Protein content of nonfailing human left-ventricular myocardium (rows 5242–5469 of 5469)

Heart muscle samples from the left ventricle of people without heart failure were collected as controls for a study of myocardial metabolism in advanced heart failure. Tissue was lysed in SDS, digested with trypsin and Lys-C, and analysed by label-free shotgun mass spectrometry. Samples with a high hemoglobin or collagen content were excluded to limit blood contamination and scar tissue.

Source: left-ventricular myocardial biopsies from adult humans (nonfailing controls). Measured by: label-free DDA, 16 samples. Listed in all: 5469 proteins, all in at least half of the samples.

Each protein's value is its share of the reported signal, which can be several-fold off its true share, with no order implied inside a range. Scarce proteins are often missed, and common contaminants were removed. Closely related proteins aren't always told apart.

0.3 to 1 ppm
- AKAP8
- ARB2A
- CALHM5
- CDK9
- DGKG
- FAM91A1
- FKBPL
- HDAC6
- KIF20B
- NFATC1
- PCOLCE2
- PPP1CC
- PRKCH
- PRKCI
- TRAFD1
- YES1
- ZNF706

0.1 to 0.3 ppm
- ABCC4
- ABI2
- ACE2
- ADD2
- AFAP1
- AFG2A
- AMPD3
- AMZ2
- ANAPC1
- ANAPC2
- APPL2
- ARFGAP3
- ARFGEF1
- ARHGAP4
- ARID1A
- ARID2
- ASB3
- ATP9A
- ATXN2
- BAD
- BAIAP2
- BCAS3
- BOLA3
- BSN
- CAMSAP1
- CAPG
- CASKIN2
- CASP3
- CC2D1B
- CCDC158
- CD163L1
- CDC73
- CFAP20
- CFHR2
- CHD8
- CISD3
- CLPTM1L
- CNOT2
- CNOT9
- COPZ2
- CPEB2
- CRIP1
- CRTC3
- CSTF2
- CUL4B
- CXorf38
- DCUN1D5
- DENND5A
- DENND6A
- DFFA
- DKK3
- DNAJC2
- EIF4E2
- ELP2
- ENOSF1
- ENPP1
- ERO1B
- ESF1
- EXTL3
- FBXL18
- FCGR2B
- FETUB
- FITM1
- FKBP14
- FNBP1L
- FNDC1
- FYN
- G0S2
- GALC
- GEMIN4
- GMPR2
- GPT2
- HDAC4
- HERC1
- HIVEP2
- HOMER2
- HRAS
- INPP5J
- INPPL1
- IRAG1
- JCHAIN
- JPT1
- KBTBD13
- KDSR
- KIF16B
- KLHL40
- KXD1
- LARP1B
- LIMS4
- MCTP1
- METTL17
- MORC2
- MORF4L1
- MOSPD2
- MPDZ
- MTMR9
- MTNAP1
- MX2
- NAF1
- NECTIN2
- NOC3L
- NOVA2
- NRF1
- OFD1
- OTUD6B
- PAF1
- PAK1
- PAPSS2
- PATJ
- PCMTD1
- PDE5A
- PEBP4
- PHF3
- PIP4K2C
- PLA2G4C
- PLAAT3
- PPCDC
- PPP1R14B
- PPP1R18
- PROM1
- PRRX1
- PTPN21
- PUM1
- PWP2
- RAB34
- RANBP10
- RBBP9
- RBL2
- RBM28
- RBSN
- RICTOR
- RIOX2
- RMC1
- SACS
- SAP18
- SCAF8
- SEMA4C
- SHROOM4
- SLIT3
- SMAD3
- SMG1
- SP110
- SPNS1
- SRRM1
- SSH1
- STRN4
- STX5
- SYVN1
- TBC1D2
- TBL2
- TCOF1
- TNFAIP1
- TNRC6B
- TOR4A
- TPBG
- TPRG1L
- TRIM22
- TRMT1L
- TSPYL4
- TTF2
- UBE2L6
- UBE2Z
- UNC119B
- UTP14A
- VPS8
- WDR81
- XIAP
- ZC3H15
- ZC3H7A
- ZC3HAV1
- ZMYM4

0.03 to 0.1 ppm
- ABCC5
- ABTB2
- AIF1
- ANO10
- ARGLU1
- BICRA
- BPGM
- CBX5
- CHIT1
- CNTRL
- CRELD2
- FADS1
- FBXO45
- GOLGA5
- GPRC5C
- GTPBP4
- KIAA1671
- LIMS2
- LZTS2
- NELFA
- NPPA
- PDCD2L
- PLAT
- PLEKHM1
- QPCT
- RAB11FIP1
- RAPGEF1
- RNASEL
- SEPTIN4
- SLC38A10
- TRDN
- UTP11
- YLPM1
- ZFYVE27
- ZNF598

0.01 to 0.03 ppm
- LSG1
- RASAL3
- TMEM201
- VIPAS39
- WDR33